**Tubulin beta-6 chain (TUBB6) in Oryza sativa [Q76FS3]**

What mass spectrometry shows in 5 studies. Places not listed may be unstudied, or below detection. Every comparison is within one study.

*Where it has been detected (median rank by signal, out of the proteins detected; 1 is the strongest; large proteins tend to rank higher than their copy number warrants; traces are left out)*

- anther: no. 70 of 1700 (1 study)
- leaf: no. 490 of 7500 (3 studies, 220 to 1200)
- shoot (Oryza sativa with Rhizoctonia solani): no. 850 of 4300 (1 study)
- shoot: no. 1000 of 4300 (1 study)
- leaf (Oryza sativa with Magnaporthe oryzae): no. 930 of 2300 (1 study)
- seed: no. 3100 of 6000 (1 study)

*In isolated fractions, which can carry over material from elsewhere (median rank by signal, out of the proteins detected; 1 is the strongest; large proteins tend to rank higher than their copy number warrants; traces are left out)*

- shoot, extracellular vesicles: no. 630 of 3900 (1 study)
- shoot, extracellular vesicles (Oryza sativa with Rhizoctonia solani): no. 630 of 3300 (1 study)

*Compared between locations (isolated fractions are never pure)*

- seed vs leaf — Oryza sativa — 3.8× lower (n=3)